Title: Plasmodium falciparum PF3D7_1309200 (Protein phosphatase PPM6, putative)

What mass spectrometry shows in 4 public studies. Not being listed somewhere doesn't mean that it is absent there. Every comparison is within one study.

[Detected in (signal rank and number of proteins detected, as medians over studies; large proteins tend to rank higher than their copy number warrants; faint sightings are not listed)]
cultured cells (Plasmodium falciparum with Homo sapiens)  no. 1200 of 2500 (1 study)
gametocytes  no. 1700 of 4300 (1 study)
asexual blood stage (Plasmodium falciparum with Homo sapiens)  no. 2500 of 5900 (1 study)
cultured cells  no. 2100 of 3800 (2 studies, 1700 to 2500)